**Rattus norvegicus Ptcd3 (Small ribosomal subunit protein mS39) [A0A8I6ANU2]**

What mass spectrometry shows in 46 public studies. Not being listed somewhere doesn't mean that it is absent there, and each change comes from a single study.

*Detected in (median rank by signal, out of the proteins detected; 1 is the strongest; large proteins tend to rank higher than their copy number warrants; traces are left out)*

R28 cells; #700 of 4200 (1 study)
cerebral cortex; #730 of 3900 (1 study)
left ventricle; #1100 of 5400 (1 study)
right ventricle; #1100 of 5300 (1 study)
left atrium; #1400 of 5600 (1 study)
heart left ventricle; #1100 of 3300 (4 studies, 1100 to 1400)
heart; #1300 of 4500 (6 studies, 1100 to 1700)
right atrium; #1500 of 5700 (1 study)
cardiomyocytes; #1400 of 4200 (2 studies, 1300 to 1500)
frontal cortex; #1900 of 6700 (1 study)
INS-1E cells; #2400 of 10000 (1 study)
kidney tubules; #2000 of 5900 (1 study)
RCS cells; #1500 of 3400 (1 study)
INS-1 cells; #1800 of 5000 (1 study)
kidney; #2200 of 7300 (3 studies, 1900 to 3100)
atrial cardiomyocytes; #1800 of 4400 (1 study)
cerebellum molecular layer; #2100 of 5100 (1 study)
hippocampus; #2500 of 6800 (4 studies, 1900 to 3200)
prostate; #1900 of 3900 (1 study)
cardiomyocyte-neuron co-culture; #1500 of 2500 (1 study)
oligodendrocyte precursor cells; #1800 of 3400 (1 study)
NR8383 cells; #2500 of 6000 (1 study)
primitive heart tube; #2800 of 7100 (1 study)
liver; #2100 of 4100 (5 studies, 1400 to 2600)
cerebellar white matter; #2300 of 4900 (1 study)
astrocytes; #2000 of 3700 (1 study)
neurointermediate lobe of pituitary; #3000 of 7400 (2 studies)
heart primordium; #3000 of 7200 (1 study)
cortical neurons; #2400 of 4700 (1 study)
bone marrow mesenchymal stromal cells; #3100 of 7300 (1 study)
cultured neuronal cells; #3100 of 6300 (1 study)
submandibular gland; #2900 of 4700 (1 study)
glomerulus; #3600 of 6200 (1 study)

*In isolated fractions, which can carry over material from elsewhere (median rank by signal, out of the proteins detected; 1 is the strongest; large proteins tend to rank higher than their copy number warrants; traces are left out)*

INS-1E cells, membranes; #1000 of 9300 (1 study)
liver, microsomes; #1200 of 5400 (1 study)
frontal cortex, synaptosomes; #1600 of 6700 (1 study)
L6 myoblasts, membranes; #1600 of 6200 (1 study)
INS-1E cells, nucleus; #2300 of 9300 (1 study)

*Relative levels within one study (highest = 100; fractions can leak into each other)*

fractions of INS-1E cells: membranes 100, whole 36, nucleus 35

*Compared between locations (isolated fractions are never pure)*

cardiac fibroblasts vs cardiomyocytes — Rattus norvegicus — 5-fold lower (n=3)
membrane fraction vs total lysate — Rattus norvegicus INS-1E cells — 2.2-fold higher (n=3)
tubules vs glomeruli, after ex vivo perifusion — Rattus norvegicus — 4-fold higher (n=3)
right atrium vs right ventricle — heart tissue of rats — 1.8-fold lower (n=3)